Title: Mus musculus Itga10 Integrin, alpha 10 [E9PXZ3]

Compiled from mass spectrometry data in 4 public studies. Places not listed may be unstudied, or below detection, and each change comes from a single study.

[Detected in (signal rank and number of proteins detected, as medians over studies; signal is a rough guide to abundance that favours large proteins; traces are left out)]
* nucleus pulposus | no. 1900 of 4300 (1 study)
* thoracic aorta | no. 4900 of 7900 (1 study)

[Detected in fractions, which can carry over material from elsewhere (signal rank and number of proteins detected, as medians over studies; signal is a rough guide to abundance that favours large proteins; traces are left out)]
* MC3T3-E1 osteoblasts, extracellular vesicles | no. 94 of 650 (1 study)
* MC3T3-E1 cells, matrix vesicles | no. 280 of 1600 (1 study)

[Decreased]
* day 21 vs day 7 of osteogenic differentiation [matrix vesicles isolated from extracellular matrix of MC3T3-E1 mouse osteoblast cultures]: 2.4x (n=3)